**Homo sapiens MRPS30 – Large ribosomal subunit protein mL65 [Q9NP92] (entries 1 to 208 of 624)**

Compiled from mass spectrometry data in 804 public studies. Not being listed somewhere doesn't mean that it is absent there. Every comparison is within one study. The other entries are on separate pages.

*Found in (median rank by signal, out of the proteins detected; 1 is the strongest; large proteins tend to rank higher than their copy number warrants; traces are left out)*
• K029A cells; no. 720 of 6300 (1 study)
• prostate tumor orthograft (Homo sapiens with Mus musculus); no. 590 of 3000 (1 study)
• induced hepatocytes; no. 960 of 5900 (1 study)
• OV231 cells; no. 1100 of 7200 (1 study)
• soleus muscle; no. 970 of 4700 (2 studies, 590 to 1300)
• interventricular septum; no. 1100 of 5400 (1 study)
• fibroblasts (Homo sapiens with Human betaherpesvirus 5); no. 1200 of 6900 (1 study)
• PEO1 cells; no. 1200 of 6300 (1 study)
• KYSE-270 cells; no. 1500 of 8300 (1 study)
• BLM cells; no. 1500 of 7700 (1 study)
• SU.86.86 cells; no. 1500 of 7900 (1 study)
• LS180 cells; no. 1800 of 11000 (1 study)
• Flp-In T-REx 293 cells; no. 1600 of 8300 (1 study)
• prostate cancer organoids; no. 1500 of 7100 (1 study)
• OE19 cells; no. 1000 of 3200 (1 study)
• SK-MEL-147 cells; no. 1600 of 8000 (1 study)
• EBC-1 cells; no. 1500 of 7100 (1 study)
• NCI-H1975 cells; no. 1600 of 7900 (1 study)
• diffuse intrinsic pontine glioma cells; no. 940 of 2600 (1 study)
• HPAC cells; no. 1500 of 6100 (1 study)
• TT cells; no. 1800 of 8100 (1 study)
• BT12 cells; no. 980 of 2400 (1 study)
• 293T cells (Homo sapiens with Severe acute respiratory syndrome coronavirus 2); no. 1800 of 7600 (1 study)
• Caco-2 cells; no. 1700 of 6800 (3 studies, 1000 to 2600)
• SK-N-BE(2) cells; no. 1700 of 6600 (2 studies, 1500 to 1900)
• HEK293T cells (Homo sapiens with Severe acute respiratory syndrome coronavirus 2); no. 1500 of 5200 (1 study)
• HL-60 cells; no. 1600 of 5700 (3 studies, 1300 to 2500)
• proximal tubular epithelial cells; no. 1700 of 6400 (1 study)
• VCaP cells; no. 1700 of 6300 (2 studies, 1200 to 2200)
• MDA-MB-435 cells; no. 980 of 2000 (1 study)
• gastric cancer cell lines; no. 1900 of 7500 (1 study)
• A549-ACE2 cells (Homo sapiens with Severe acute respiratory syndrome-related coronavirus); no. 1600 of 5700 (1 study)
• RT-112 cells; no. 1100 of 2600 (1 study)
• low-grade serous ovarian cancer cells; no. 1300 of 3400 (1 study)
• TEX cells; no. 1800 of 6800 (1 study)
• THP-1 cells (Homo sapiens with Semliki Forest virus); no. 1600 of 4900 (1 study)
• double-positive cells; no. 1700 of 5800 (1 study)
• telencephalic organoids; no. 1700 of 5900 (1 study)
• heart left ventricle; no. 1900 of 6800 (2 studies, 1800 to 1900)
• neurons; no. 1700 of 5800 (1 study)
• prostate cancer cells; no. 1900 of 7100 (3 studies, 730 to 2200)
• frontal lobe; no. 1300 of 3000 (1 study)
• acute myeloid leukemia cells; no. 1500 of 4300 (1 study)
• ERα-CALUX cells; no. 1600 of 4700 (1 study)
• CD4+ CAR-T cells; no. 1700 of 5100 (1 study)
• 143B cells; no. 1600 of 4500 (1 study)
• iPSC-derived cardiomyocytes; no. 1800 of 6100 (6 studies, 1200 to 4200)
• pericytes; no. 1900 of 6500 (1 study)
• ACH-3P cells; no. 1200 of 2600 (1 study)
• PLB-985 cells; no. 1900 of 5900 (1 study)
• OV81.2 cells; no. 2100 of 7200 (1 study)
• neural progenitor cells; no. 2100 of 7300 (3 studies, 1600 to 3700)
• granulosa cells; no. 1700 of 4600 (1 study)
• glioblastoma primary cells; no. 1400 of 3200 (1 study)
• A549 cells (Homo sapiens with Influenza A virus); no. 2100 of 7100 (4 studies, 1900 to 2700)
• head and neck squamous cell carcinoma tumor; no. 2400 of 9200 (1 study)
• OE33 cells; no. 1700 of 4600 (2 studies, 1300 to 2000)
• cultured cancer cells; no. 2300 of 8300 (1 study)
• CuFi-5 cells; no. 1500 of 3700 (1 study)
• SW620 cells; no. 2000 of 6500 (5 studies, 1000 to 3100)
• SK-N-BE(2) cells (Homo sapiens with Human alphaherpesvirus 3); no. 1900 of 5600 (1 study)
• SNU-C5 cells (Homo sapiens with Escherichia coli); no. 2400 of 9100 (1 study)
• cervical squamous cell carcinoma cells; no. 2000 of 6300 (1 study)
• BE(2)-C cells; no. 1900 of 5400 (2 studies, 1700 to 2100)
• Hep3B2.1-7 cells; no. 2100 of 6600 (1 study)
• HMC3 cells; no. 2300 of 8100 (2 studies, 2000 to 2600)
• Huh7 cells (Homo sapiens with Severe acute respiratory syndrome coronavirus 2); no. 2000 of 5900 (2 studies, 1600 to 2400)
• LNCaP AI cells; no. 2100 of 6700 (1 study)
• MEG-01 cells; no. 2200 of 7300 (2 studies, 1900 to 2500)
• LS1034 cells; no. 2300 of 7900 (1 study)
• jejunal enterocytes; no. 2100 of 6200 (1 study)
• D283 Med cells; no. 2600 of 9600 (1 study)
• amniotic fluid cells; no. 1400 of 2700 (1 study)
• 293T cells; no. 2000 of 5400 (2 studies, 1800 to 2100)
• KM12 cells; no. 2000 of 5500 (2 studies, 1900 to 2000)
• OVCAR-3 cells; no. 2500 of 8700 (2 studies, 1500 to 3500)
• enteroids; no. 2100 of 6300 (1 study)
• MDA-MB-468 cells; no. 2200 of 6700 (3 studies, 2100 to 3400)
• myocardium; no. 2100 of 6000 (1 study)
• HCT116 cells; no. 2000 of 5700 (29 studies, middle half 1700 to 2700)
• HSC-6 cells; no. 1500 of 3200 (1 study)
• NCI-H660 cells; no. 2600 of 9500 (1 study)
• MV4-11 cells; no. 2200 of 6700 (5 studies, 1200 to 3600)
• N/TERT-1 keratinocytes; no. 2300 of 6900 (1 study)
• CD8+ CAR-T cells; no. 2200 of 6400 (1 study)
• 1321N1 cells; no. 2900 of 11000 (1 study)
• KM12L4a cells; no. 2100 of 5600 (1 study)
• Caco-2 cells (Homo sapiens with Severe acute respiratory syndrome coronavirus 2); no. 2100 of 5900 (2 studies, 1700 to 2500)
• jejunal enteroids; no. 2300 of 6700 (1 study)
• SNU-C5 cells; no. 2500 of 8000 (1 study)
• pericytes (Homo sapiens with Severe acute respiratory syndrome coronavirus 2); no. 2200 of 6500 (1 study)
• intestinal epithelial cell monolayers; no. 2000 of 5500 (1 study)
• choroid plexus organoids; no. 2200 of 6300 (1 study)
• bone marrow plasma cells; no. 2000 of 4900 (2 studies, 1400 to 2500)
• glioblastoma cells; no. 2100 of 5400 (4 studies, 710 to 3500)
• SK-BR-3 cells; no. 1600 of 3200 (1 study)
• Merkel cell carcinoma xenograft tumor (Homo sapiens with Mus musculus); no. 2900 of 11000 (1 study)
• Calu-3 cells; no. 2400 of 7400 (2 studies, 1800 to 3100)
• MEL202 R625G-DEG cells; no. 2500 of 7900 (1 study)
• HEK293 Flp-In cells; no. 2600 of 8400 (1 study)
• H4 cells; no. 2000 of 5100 (1 study)
• SW1463 cells; no. 2600 of 8600 (1 study)
• A431 cells; no. 2500 of 7900 (3 studies, 1700 to 2800)
• pericytes (Homo sapiens with Human immunodeficiency virus 1 with Severe acute respiratory syndrome coronavirus 2); no. 2300 of 6500 (1 study)
• heart; no. 1800 of 4200 (3 studies, 780 to 2100)
• RH36 cells; no. 1900 of 4300 (1 study)
• KCNR cells; no. 2700 of 8700 (1 study)
• JHOC-5 cells; no. 2400 of 6900 (2 studies, 2000 to 2800)
• RD cells; no. 2500 of 7700 (2 studies, 1500 to 3600)
• SH-SY5Y cells; no. 2500 of 7500 (13 studies, middle half 2100 to 2900)
• HEK293A cells; no. 1900 of 4400 (1 study)
• pancreatic neuroendocrine neoplasm; no. 2400 of 7000 (1 study)
• SW1710 cells; no. 1500 of 2500 (1 study)
• HLE-B3 cells; no. 2000 of 4600 (1 study)
• T-REx-293 cells; no. 2400 of 7100 (2 studies, 1900 to 3000)
• JeKo-1 cells; no. 2200 of 5500 (1 study)
• PANC-1 and stellate cell co-culture; no. 1300 of 2000 (1 study)
• bladder cancer cell lines; no. 2000 of 4900 (1 study)
• valve interstitial cells; no. 2500 of 7600 (1 study)
• LNCaP cells; no. 2100 of 5000 (8 studies, middle half 1200 to 2500)
• urothelial cells; no. 2500 of 7500 (1 study)
• urothelial cells (Homo sapiens with BK polyomavirus); no. 2500 of 7500 (1 study)
• colon goblet cells; no. 2400 of 6800 (1 study)
• HEK293 cells; no. 2400 of 6700 (38 studies, middle half 1800 to 2800)
• liver sinusoidal endothelial cells; no. 2400 of 6800 (1 study)
• 451Lu cells; no. 1800 of 4000 (1 study)
• MAST109 cells; no. 2700 of 8700 (1 study)
• OCI-AML5 cells; no. 2300 of 5900 (1 study)
• Ramos cells; no. 2200 of 5500 (4 studies, 1700 to 2800)
• Mast97 cells; no. 2800 of 8700 (1 study)
• LUHMES cells; no. 2000 of 4700 (2 studies, 1200 to 2800)
• limbal epithelial stem cells; no. 1900 of 4100 (1 study)
• UPMD2 cells; no. 1700 of 3200 (1 study)
• A549 cells (Homo sapiens with Influenza B virus); no. 2200 of 5300 (1 study)
• QH cells; no. 1800 of 3500 (1 study)
• organotypic epidermis; no. 2400 of 6700 (1 study)
• OMM2.5 cells; no. 1700 of 3400 (1 study)
• colorectal tumor; no. 2500 of 7000 (2 studies, 2400 to 2600)
• NCI-H929 cells; no. 2800 of 8500 (1 study)
• AMO-1 cells; no. 2200 of 5300 (1 study)
• SK-N-BE(2)-C cells; no. 2100 of 4700 (1 study)
• NCI-H2030 cells; no. 2200 of 5600 (2 studies, 2000 to 2500)
• pancreatic cancer cells; no. 2400 of 6300 (3 studies, 1900 to 2400)
• differentiated neurons; no. 1700 of 3200 (1 study)
• LS174T cells; no. 2100 of 4700 (2 studies, 1900 to 2300)
• A549 cells (Homo sapiens with Human adenovirus C serotype 5); no. 2300 of 5600 (1 study)
• RKO cells; no. 2400 of 6500 (6 studies, 1000 to 3200)
• HUVEC-CS cells; no. 2300 of 5900 (1 study)
• Calu-3 cells (Homo sapiens with Severe acute respiratory syndrome coronavirus 2); no. 2600 of 7400 (4 studies, 2000 to 3500)
• HepG2 cells; no. 2400 of 6200 (19 studies, middle half 1900 to 2700)
• SCC13 cells; no. 2000 of 4400 (1 study)
• colorectal adenoma; no. 2400 of 6300 (2 studies, 2200 to 2600)
• SD-1 cells; no. 2300 of 5700 (1 study)
• U251 cells; no. 2500 of 6600 (2 studies, 2200 to 2800)
• H1299 cells; no. 2700 of 7500 (2 studies, 2100 to 3200)
• NCI-H292 cells; no. 1400 of 2000 (1 study)
• endothelial colony forming cells; no. 2800 of 8300 (1 study)
• induced neurons; no. 2500 of 6700 (4 studies, 1900 to 3400)
• OECM-1 cells; no. 2500 of 6700 (1 study)
• iPSC-derived myoblasts; no. 2300 of 5700 (1 study)
• memory T cells; no. 2300 of 5500 (1 study)
• WaGa cells (Homo sapiens with Merkel cell polyomavirus); no. 2000 of 4200 (1 study)
• MIA PaCa-2 cells; no. 2400 of 6100 (9 studies, middle half 2000 to 2500)
• 22Rv1 cells; no. 2300 of 5600 (6 studies, 1400 to 2700)
• induced pluripotent stem cells; no. 2700 of 7700 (15 studies, middle half 2400 to 3300)
• SEM cells; no. 2800 of 8100 (1 study)
• SK-MEL-28 cells; no. 2600 of 7000 (2 studies, 2100 to 3100)
• EOL-1 cells; no. 2400 of 5900 (1 study)
• KG-1 cells; no. 2400 of 6000 (1 study)
• MUTZ-3 cells; no. 2000 of 4200 (1 study)
• CD4+ T cells; no. 2800 of 7700 (2 studies, 1800 to 3700)
• HEL cells; no. 2300 of 5500 (1 study)
• left ventricle myocardium; no. 1700 of 2800 (1 study)
• GAMG cells; no. 2600 of 7000 (2 studies, 2200 to 3100)
• SK-N-SH cells; no. 1800 of 3300 (1 study)
• U2OS cells; no. 2500 of 6400 (15 studies, middle half 2100 to 2800)
• iPSC-derived astrocytes; no. 2600 of 6800 (3 studies, 1900 to 3100)
• A549-hACE2 cells; no. 2600 of 6700 (1 study)
• patient-derived tumoroids; no. 2600 of 6600 (1 study)
• hepatic stellate cells; no. 2600 of 6400 (1 study)
• HT-29 cells; no. 2700 of 7100 (6 studies, 690 to 3200)
• U-87 MG cells; no. 2700 of 7400 (3 studies, 1600 to 3600)
• BT40 cells; no. 2200 of 4600 (1 study)
• BT-20 cells; no. 2900 of 8100 (1 study)
• neuroblastoma cells; no. 2000 of 3800 (1 study)
• mesenchymal stem cells; no. 2200 of 4800 (4 studies, 1700 to 4200)
• WM239A cells; no. 2700 of 7200 (1 study)
• colon organoids; no. 2800 of 7500 (1 study)
• 1BR3-hTERT cells; no. 2800 of 7400 (1 study)
• lentoid bodies; no. 3000 of 8700 (1 study)
• Huh7 cells (Homo sapiens with MERS coronavirus); no. 2700 of 6900 (1 study)
• A549-hACE2 cells (Homo sapiens with Severe acute respiratory syndrome coronavirus 2); no. 2600 of 6700 (1 study)
• Mono-Mac-6 cells; no. 2500 of 6000 (1 study)
• cardiac organoids; no. 2300 of 5200 (2 studies, 1800 to 2800)
• cholangiocytes; no. 2800 of 7500 (1 study)
• RS4;11 cells; no. 2500 of 5800 (1 study)
• SIG-M5 cells; no. 2500 of 5800 (1 study)
• IMR-32 cells; no. 1800 of 3200 (1 study)
• kidney tubular epithelial cells; no. 3100 of 9200 (1 study)
• Huh7 cells; no. 2800 of 7400 (9 studies, middle half 1800 to 3200)
• SK-MEL-2 cells; no. 2600 of 6600 (1 study)
• glioblastoma stem cells; no. 1600 of 2500 (1 study)
• MM6 cells; no. 2500 of 5900 (1 study)
• colorectal cancer organoids; no. 2600 of 6200 (3 studies, 2100 to 3500)
• LGG275 astrocytoma cells; no. 2400 of 5300 (1 study)
• astrocytes (Homo sapiens with Human immunodeficiency virus 1 with Severe acute respiratory syndrome coronavirus 2); no. 2400 of 5600 (1 study)
• HT-1080 cells; no. 2700 of 6600 (4 studies, 1900 to 3100)
• MD55A3 cells; no. 2900 of 7700 (1 study)